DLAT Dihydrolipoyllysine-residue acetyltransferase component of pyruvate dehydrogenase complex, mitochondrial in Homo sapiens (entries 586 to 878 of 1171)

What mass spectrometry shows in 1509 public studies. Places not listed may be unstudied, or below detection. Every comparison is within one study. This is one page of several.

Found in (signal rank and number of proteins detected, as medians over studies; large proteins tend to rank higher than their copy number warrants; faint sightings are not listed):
* embryoid bodies — rank 1500 of 7200 (1 study)
* THP-1 cells (Homo sapiens with Semliki Forest virus) — rank 1200 of 4900 (1 study)
* jejunal mucosa — rank 1400 of 6400 (1 study)
* trophoblast stem cells — rank 1200 of 5200 (2 studies, 580 to 1900)
* lung alveoli — rank 710 of 1700 (1 study)
* DLD-1 cells — rank 1100 of 3800 (9 studies, middle half 1000 to 1100)
* SK-HEP-1 cells — rank 1000 of 3600 (1 study)
* MCF-7 cells — rank 1200 of 4400 (34 studies, middle half 870 to 1400)
* chorionic villi — rank 480 of 770 (1 study)
* MD55A3 cells — rank 1500 of 7700 (1 study)
* vertebra bone marrow — rank 1300 of 5400 (1 study)
* mature monocyte-derived dendritic cells (Homo sapiens with human herpesvirus 2) — rank 1100 of 3800 (1 study)
* K029A cells — rank 1400 of 6600 (1 study)
* hCMEC/D3 cells — rank 1300 of 5500 (2 studies, 1100 to 1500)
* oral squamous cell carcinoma tissue — rank 730 of 1700 (1 study)
* pancreatic stroma — rank 1300 of 5300 (1 study)
* coronary artery endothelial cells — rank 1100 of 3900 (4 studies, 900 to 1800)
* retinal pigment epithelium — rank 1500 of 7100 (1 study)
* pelvis — rank 1300 of 5400 (1 study)
* SW48 cells — rank 1000 of 3400 (1 study)
* pancreatic ductal adenocarcinoma cells — rank 680 of 1400 (1 study)
* BJ-5ta cells — rank 1400 of 6400 (1 study)
* U-87 MG cells — rank 1500 of 7400 (3 studies, 1200 to 2000)
* SK-OV-3 cells — rank 1200 of 4400 (4 studies, 810 to 1600)
* differentiated neurons — rank 1000 of 3200 (1 study)
* synovial fibroblasts — rank 1100 of 4100 (2 studies, 900 to 1400)
* MUTZ-3 cells — rank 1200 of 4200 (1 study)
* MNT-1 cells — rank 1400 of 5800 (2 studies, 1200 to 1600)
* cardiac endothelial cells — rank 1700 of 8400 (1 study)
* trophectoderm stem cells — rank 990 of 3000 (1 study)
* liver endothelial cells — rank 1700 of 8400 (1 study)
* blood outgrowth endothelial cells — rank 1700 of 8300 (1 study)
* aortic smooth muscle cells — rank 1300 of 5300 (1 study)
* choroid plexus organoids — rank 1400 of 6300 (1 study)
* pancreatic tumor — rank 1300 of 5100 (4 studies, 780 to 1600)
* SQ20B cells — rank 1000 of 3200 (1 study)
* HBEC3-KT cells — rank 1200 of 4600 (1 study)
* epidermis of skin equivalent — rank 1100 of 3700 (1 study)
* SNU-387 cells — rank 1500 of 6300 (2 studies, 1200 to 1700)
* SNU-423 cells — rank 1500 of 6600 (1 study)
* lung microvascular endothelial cells — rank 1300 of 4600 (1 study)
* iPSC-derived astrocytes (Homo sapiens with JC polyomavirus) — rank 1600 of 7600 (1 study)
* pancreatic tumor epithelium — rank 1000 of 3200 (1 study)
* C-28/I2 cells — rank 1200 of 3800 (1 study)
* keratinocytes — rank 1200 of 4100 (6 studies, 700 to 1700)
* A375R cells — rank 1400 of 5600 (1 study)
* BT-549 cells — rank 1400 of 5900 (4 studies, 1100 to 1500)
* cartilage chondrocytes — rank 1000 of 3100 (1 study)
* glomerulus — rank 810 of 1900 (3 studies, 600 to 1600)
* T2 cells — rank 1300 of 4700 (1 study)
* AC16 cells — rank 1500 of 6500 (2 studies, 1500 to 1600)
* bone marrow stromal stem cells — rank 1100 of 3700 (1 study)
* HPAF-II cells — rank 980 of 2700 (3 studies, 800 to 1200)
* BT40 cells — rank 1300 of 4600 (1 study)
* ERα-CALUX cells — rank 1300 of 4700 (1 study)
* RD cells (Homo sapiens with Enterovirus A71) — rank 970 of 2600 (1 study)
* esophageal epithelium — rank 950 of 2500 (1 study)
* mitral valve — rank 1000 of 3000 (1 study)
* stem cell-derived islets — rank 1300 of 4700 (1 study)
* H1944 cells — rank 980 of 2700 (1 study)
* peripheral blood leukocytes — rank 1200 of 4100 (1 study)
* HD-MB03 cells — rank 1300 of 4300 (2 studies, 1100 to 1400)
* pluripotent stem cell-derived neurons — rank 1200 of 4100 (1 study)
* ECRF24 cells — rank 1100 of 3300 (1 study)
* H1688 cells — rank 890 of 2200 (1 study)
* carotid atherosclerotic plaque — rank 1300 of 4400 (1 study)
* induced regulatory T cells — rank 1100 of 3500 (1 study)
* OCI-AML3 cells — rank 1300 of 4300 (3 studies, 990 to 1400)
* H1792 cells — rank 1000 of 2900 (1 study)
* patient-derived glioblastoma cells — rank 1200 of 4100 (1 study)
* KGN cells — rank 1200 of 4100 (3 studies, 1100 to 1300)
* skin — rank 1100 of 3400 (11 studies, middle half 990 to 1500)
* cytotrophoblast progenitor cells — rank 1100 of 2900 (1 study)
* HFFF-TERT fibroblasts (Homo sapiens with Vaccinia virus) — rank 1600 of 6900 (2 studies, 1500 to 1700)
* skull — rank 1300 of 4200 (2 studies, 900 to 1600)
* activated CD4+ T cells — rank 1200 of 3400 (1 study)
* tubulointerstitium — rank 700 of 1300 (1 study)
* adipose-derived stem cells — rank 1100 of 3100 (1 study)
* NCH82 cells — rank 1000 of 2600 (1 study)
* Flp-In 293 cells — rank 1700 of 7700 (1 study)
* SKOV3-IP1 cells — rank 1600 of 6300 (1 study)
* RKO cells — rank 1500 of 5600 (8 studies, middle half 1200 to 1900)
* amniotic fluid cells — rank 1000 of 2700 (1 study)
* foreskin fibroblasts — rank 1400 of 5100 (2 studies, 940 to 1900)
* 92-1 cells — rank 1100 of 2900 (1 study)
* Tig120 fibroblasts — rank 1200 of 3500 (1 study)
* PL45 cells — rank 990 of 2500 (1 study)
* MO3.13 cells — rank 980 of 2400 (2 studies, 950 to 1000)
* urothelial tumoroids — rank 1200 of 3800 (1 study)
* HFFF-TERT fibroblasts — rank 1700 of 6900 (2 studies, 1600 to 1700)
* intracellular in epithelial cells (Pseudomonas aeruginosa with Homo sapiens) — rank 1300 of 4200 (1 study)
* BPH1 cells — rank 800 of 1600 (1 study)
* ChiPS4 cells — rank 1200 of 3900 (1 study)
* THP-1 cells (Homo sapiens with Mycobacterium marinum) — rank 1100 of 3100 (1 study)
* HCA2 fibroblasts — rank 890 of 2000 (1 study)
* femoral artery — rank 1200 of 3600 (1 study)
* A549 cells (Homo sapiens with Severe acute respiratory syndrome coronavirus 2) — rank 1300 of 4100 (4 studies, 850 to 1800)
* HPAC cells — rank 990 of 2400 (3 studies, 490 to 1100)
* CFPAC-1 cells — rank 940 of 2200 (2 studies, 940 to 950)
* Huh7 xenograft tumor (Homo sapiens with Mus musculus) — rank 1300 of 4400 (1 study)
* meninges — rank 1100 of 2800 (2 studies, 810 to 1300)
* H1975 cells — rank 1100 of 3000 (1 study)
* MEL202 R625G-DEG cells — rank 1800 of 7900 (1 study)
* SW480 and SW620 cells — rank 1200 of 3700 (1 study)
* brain organoids (Homo sapiens with Oropouche virus) — rank 1500 of 5200 (1 study)
* teratoma — rank 1200 of 3400 (1 study)
* OMM2.5 cells — rank 1200 of 3400 (1 study)
* H9 embryonic stem cells — rank 1400 of 4600 (1 study)
* A549 cells (Homo sapiens with Influenza B virus) — rank 1500 of 5300 (1 study)
* monocytes — rank 1100 of 2900 (4 studies, 780 to 1900)
* Caki-2 cells — rank 1200 of 3300 (1 study)
* SK-MEL-239 cells — rank 1400 of 4700 (1 study)
* ACHN cells — rank 1200 of 3400 (1 study)
* colon submucosa/wall — rank 1100 of 3000 (1 study)
* HFFF2 cells — rank 1700 of 6700 (1 study)
* urothelial cells (Homo sapiens with BK polyomavirus) — rank 1800 of 7500 (1 study)
* ventricular zone — rank 1100 of 2600 (1 study)
* NIH:OVCAR-3 cells — rank 1500 of 4900 (1 study)
* 3D bone model — rank 1200 of 3300 (1 study)
* SCC61 cells — rank 1200 of 3300 (1 study)
* JSQ-3 cells — rank 1200 of 3300 (1 study)
* MCF7-TR cells — rank 760 of 1300 (1 study)
* dermal lymphatic endothelial cells — rank 1500 of 4600 (1 study)
* SK-N-SH cells (Homo sapiens with Severe acute respiratory syndrome coronavirus 2) — rank 1500 of 4600 (1 study)
* neural stem cell spheroids — rank 1100 of 2600 (1 study)
* RPE1 cells — rank 1300 of 3800 (4 studies, 900 to 1500)
* urothelial tumor cells — rank 1300 of 3700 (1 study)
* monocytes (Homo sapiens with Zika virus) — rank 1200 of 2800 (1 study)
* mesenchymal stem cells — rank 1500 of 4800 (4 studies, 630 to 2600)
* kidney organoids — rank 1300 of 3800 (2 studies, 710 to 2000)
* BeWo b30 cells — rank 1400 of 4000 (1 study)
* H226 cells — rank 1200 of 3100 (1 study)
* MKN cells — rank 1000 of 2200 (1 study)
* CaOV3 cells — rank 1600 of 5000 (1 study)
* cortical neurons — rank 1000 of 2200 (1 study)
* tonsil — rank 1300 of 3600 (2 studies, 1100 to 1500)
* NCI-H1650 cells — rank 1300 of 3300 (1 study)
* mature scar — rank 830 of 1400 (1 study)
* LN-18 cells — rank 1000 of 2300 (1 study)
* jejunal enteroids — rank 1800 of 6700 (1 study)
* sputum — rank 1100 of 2600 (1 study)
* umbilical cord blood — rank 1000 of 2200 (1 study)
* metastatic pancreatic ductal adenocarcinoma tumor — rank 1900 of 7000 (1 study)
* A-498 cells — rank 1600 of 5300 (2 studies, 1400 to 1800)
* urothelial cells — rank 1900 of 7500 (1 study)
* head and neck squamous cell carcinoma tumor — rank 2100 of 9200 (1 study)
* blood platelets — rank 1300 of 3200 (3 studies, 1200 to 1700)
* epithelium overlying fibroblastic foci — rank 1100 of 2500 (1 study)
* ileum — rank 1300 of 3500 (1 study)
* bronchial epithelial cells — rank 1500 of 4600 (2 studies, 860 to 2200)
* iPSC-derived skeletal muscle cells — rank 780 of 1200 (1 study)
* prostate tumor xenograft — rank 890 of 1500 (1 study)
* glioblastoma tumor — rank 1300 of 3100 (1 study)
* bone marrow reticulocytes — rank 980 of 1700 (1 study)
* olfactory mucosa — rank 1400 of 3300 (1 study)
* CHLA-266 cells — rank 1200 of 2700 (1 study)
* HMEC-1 cells — rank 1400 of 3300 (1 study)
* OE33 cells — rank 1600 of 4600 (2 studies, 1300 to 1900)
* hTERT-BJ-5ta fibroblasts — rank 1100 of 2300 (1 study)
* HGEK-16 gingival keratinocytes (Homo sapiens with Aggregatibacter actinomycetemcomitans) — rank 1400 of 3300 (1 study)
* 2102Ep cells — rank 1400 of 3200 (1 study)
* HFF-1 cells — rank 1800 of 5400 (3 studies, 1500 to 1900)
* WI-38 cells — rank 1200 of 2500 (1 study)
* HGEK-16 gingival keratinocytes (Homo sapiens with Aggregatibacter aphrophilus) — rank 1400 of 3300 (1 study)
* RPTEC/TERT1 cells — rank 1400 of 3300 (2 studies, 1000 to 1800)
* PANC-1 and stellate cell co-culture — rank 1100 of 2200 (1 study)
* A431/CCKBR cells — rank 1400 of 3500 (1 study)
* rectal cancer — rank 1500 of 4000 (1 study)
* meibomian gland carcinoma cells — rank 1500 of 3800 (1 study)
* neurons — rank 1800 of 5800 (1 study)
* thrombus — rank 1200 of 2300 (1 study)
* 786-O cells — rank 980 of 1600 (1 study)
* Caki-1 cells — rank 1300 of 2800 (2 studies, 1100 to 1500)
* metastatic tumor — rank 1100 of 2100 (1 study)
* SiHa cells — rank 930 of 1400 (1 study)
* anus — rank 1300 of 2600 (1 study)
* dermis — rank 1200 of 2500 (2 studies, 1100 to 1400)
* HGEK-16 gingival keratinocytes (Homo sapiens with Aggregatibacter aphrophilus with Aggregatibacter actinomycetemcomitans) — rank 1400 of 3300 (1 study)
* lymph node — rank 1100 of 2000 (1 study)
* amnion — rank 1100 of 2100 (1 study)
* C3A cells — rank 1500 of 3400 (1 study)
* podocytes — rank 1300 of 2700 (2 studies, 1100 to 1500)
* platelets — rank 1500 of 3500 (4 studies, 1300 to 1800)
* GSC456 glioblastoma stem cells — rank 2100 of 7000 (1 study)
* HLE-B3 cells — rank 1700 of 4600 (1 study)
* meningioma — rank 1200 of 2100 (1 study)
* coronary artery smooth muscle cells — rank 1500 of 3600 (2 studies, 1500 to 1600)
* HFE145 cells — rank 1300 of 2400 (1 study)
* WPMY-1 cells — rank 1400 of 3100 (1 study)
* frontal lobe — rank 1400 of 3000 (1 study)
* KM12L4a cells — rank 1900 of 5600 (1 study)
* HPDE cells — rank 1300 of 2500 (1 study)
* B-ALL cells — rank 1100 of 1800 (1 study)
* sonicate fluid — rank 1400 of 2700 (1 study)
* bone marrow mesenchymal progenitor cells — rank 1600 of 3500 (1 study)
* thymus — rank 1500 of 3100 (1 study)
* myotubes — rank 1300 of 2500 (3 studies, 850 to 1600)
* oral squamous cell carcinoma — rank 1800 of 4600 (1 study)
* KMS-34 cells — rank 1800 of 4700 (1 study)
* fibroblasts (Homo sapiens with Murine respirovirus) — rank 2300 of 7300 (1 study)
* HCCLM3 cells — rank 2100 of 5800 (1 study)
* double-positive cells — rank 2100 of 5800 (1 study)
* A549-ACE2 cells (Homo sapiens with Severe acute respiratory syndrome-related coronavirus) — rank 2100 of 5700 (1 study)
* MOLT-4 cells — rank 2100 of 5600 (2 studies, 1800 to 2400)
* articular chondrocytes — rank 2400 of 7200 (1 study)
* blood neutrophils — rank 1600 of 3500 (8 studies, middle half 1300 to 2000)
* HGEK-16 gingival keratinocytes — rank 1600 of 3100 (1 study)
* tear fluid — rank 1600 of 3200 (2 studies, 1300 to 1900)
* telencephalic organoids — rank 2200 of 5900 (1 study)
* internal thoracic artery endothelial cells — rank 1600 of 3000 (1 study)
* intermediate monocytes — rank 1900 of 4100 (1 study)
* fibroblastic foci — rank 1500 of 2700 (1 study)
* olfactory neuroepithelial cells — rank 1600 of 2900 (1 study)
* cardiac fibroblasts — rank 1700 of 3200 (2 studies, 1300 to 2000)
* infrarenal aorta — rank 1400 of 2300 (1 study)
* bronchial epithelial cells (Homo sapiens with Severe acute respiratory syndrome coronavirus 2) — rank 2200 of 5400 (1 study)
* circulating osteoprogenitor cells — rank 1600 of 2900 (1 study)
* bronchial epithelial cells (Homo sapiens with Severe acute respiratory syndrome-related coronavirus) — rank 2200 of 5400 (1 study)
* blood — rank 1800 of 3400 (1 study)
* OCI cells — rank 1600 of 2600 (1 study)
* macrophages — rank 1900 of 3600 (2 studies, 1600 to 2100)
* LM2 cells — rank 2700 of 7400 (1 study)
* HFF cells infected with parasites (Toxoplasma gondii with Homo sapiens) — rank 2000 of 4000 (1 study)
* aortic valve — rank 1900 of 3800 (1 study)
* myoblasts — rank 1800 of 3400 (1 study)
* NUGC-4 cells — rank 1500 of 2300 (1 study)
* intrahepatic cholangiocarcinoma cell lines — rank 1600 of 2700 (1 study)
* stratum corneum — rank 1900 of 3500 (1 study)
* trigeminal ganglion — rank 1500 of 2300 (1 study)
* NUGC cells — rank 1500 of 2200 (1 study)
* myoblasts (Homo sapiens with Zika virus) — rank 1900 of 3300 (1 study)
* neutrophils — rank 2100 of 4100 (2 studies, 2000 to 2200)
* BxPC-3 cells — rank 1900 of 3300 (3 studies, 1100 to 2000)
* intestine — rank 1700 of 2600 (1 study)
* iPSC-derived midbrain progenitor cells — rank 2800 of 6700 (1 study)
* LX-2 cells — rank 3000 of 7300 (2 studies, 1400 to 4600)
* SeAx cells — rank 2100 of 3500 (1 study)
* pancreatic ductal adenocarcinoma xenograft (Homo sapiens with Mus musculus) — rank 1900 of 2800 (1 study)
* HFF-1 cells (Homo sapiens with Monkeypox virus) — rank 2000 of 3000 (1 study)
* low-density neutrophils — rank 2200 of 3100 (1 study)
* NLF cells — rank 2400 of 3600 (1 study)
* NBL-S cells — rank 2600 of 3900 (1 study)
* CHME3 cells — rank 2600 of 3800 (1 study)
* AC16 cells (Homo sapiens with Severe acute respiratory syndrome coronavirus 2) — rank 2800 of 4400 (1 study)
* MFM223 and MDA-MB-231 cells — rank 4400 of 6900 (1 study)

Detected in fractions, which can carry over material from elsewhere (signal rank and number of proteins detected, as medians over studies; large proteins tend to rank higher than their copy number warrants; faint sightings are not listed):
* HEK293T cells, mitoribosomes — rank 5 of 580 (1 study)
* melanoma cells, 40S ribosomal subunits — rank 13 of 460 (1 study)
* angular gyrus, sarkosyl-insoluble fraction — rank 58 of 7500 (1 study)
* adipocytes, mitochondria — rank 42 of 2000 (1 study)
* AMO-1 cells, cell surface — rank 64 of 2600 (3 studies, 32 to 93)
* K562 cells, mitochondria soluble fraction — rank 72 of 2200 (1 study)
* substantia nigra, synaptosomes — rank 52 of 1100 (1 study)
* K562 cells, mitochondria — rank 96 of 3100 (1 study)
* HAP1 cells, mitochondria — rank 92 of 2700 (1 study)
* HEK293T cells, mitochondria — rank 110 of 2800 (3 studies, 100 to 470)
* U2OS cells, mitochondria — rank 98 of 2100 (1 study)
* middle frontal gyrus, membranes — rank 91 of 1700 (1 study)
* SH-SY5Y cells, mitochondria — rank 130 of 3000 (1 study)
* angular gyrus, Sarkosyl-soluble fraction — rank 150 of 4000 (1 study)
* HEK293 cells, mitochondria — rank 140 of 2800 (6 studies, 44 to 430)
* cingulate gyrus, sarkosyl-insoluble fraction — rank 90 of 1100 (1 study)
* HCT116 cells, mitochondria — rank 120 of 1900 (2 studies, 87 to 150)
* PC-3 cells, extracellular vesicles — rank 180 of 3600 (1 study)
* skeletal muscle, mitochondria-enriched fraction — rank 99 of 1100 (1 study)
* induced pluripotent stem cells, mitochondria-enriched membranes — rank 180 of 3300 (1 study)
* MDA-MB-231 cells, mitochondria — rank 140 of 2100 (1 study)
* pancreatic cancer cell lines, nucleus — rank 170 of 2800 (1 study)
* PC-3 cells, membranes — rank 210 of 4600 (1 study)
* Caco-2 cells, membranes — rank 170 of 2600 (1 study)
* fibroblasts, mitochondria — rank 180 of 2300 (1 study)
* HepG2 cells, mitochondria — rank 160 of 1700 (1 study)
* RS4;11 cells, cell surface — rank 200 of 2600 (1 study)
* brain, sarkosyl-insoluble fraction — rank 200 of 2500 (1 study)
* dermal fibroblasts, extracellular matrix — rank 150 of 1400 (1 study)
* hippocampus, RIPA buffer extract — rank 270 of 4200 (1 study)
* L363 cells, cell surface — rank 230 of 3000 (1 study)
* T47D cells, mitochondria — rank 200 of 2100 (1 study)
* ARH-77 cells, cell surface — rank 220 of 2500 (1 study)
* brain white matter, myelin — rank 310 of 4600 (1 study)
* MOLM-13 cells, mitochondria — rank 220 of 2100 (1 study)
* RPMI 8226 cells, cell surface — rank 260 of 2900 (2 studies, 180 to 340)
* iPSC-derived cardiac fibroblast matrix, decellularized extracellular matrix — rank 370 of 5700 (1 study)
* cerebral cortex, insoluble fraction — rank 170 of 1200 (1 study)
* substantia nigra pars compacta, neuromelanin granules — rank 180 of 1200 (1 study)
* HEK293F cells, microsomes — rank 320 of 3500 (1 study)
* DOK cells, migrasomes — rank 260 of 2300 (1 study)
* MCF-12F cells, mitochondria — rank 270 of 2100 (1 study)
* frontal cortex, sarkosyl-insoluble fraction — rank 270 of 2100 (1 study)
* Brodmann area 39 cortex, sarkosyl-insoluble fraction — rank 210 of 1200 (1 study)
* HEK293 cells, polysome fractions 9-10 — rank 320 of 2900 (1 study)
* lung adenocarcinoma cell lines, membranes — rank 290 of 2200 (1 study)
* kidney tubulointerstitium, extracellular matrix-enriched fraction — rank 250 of 1500 (1 study)
* MDA-MB-231 cells, membranes — rank 410 of 4300 (1 study)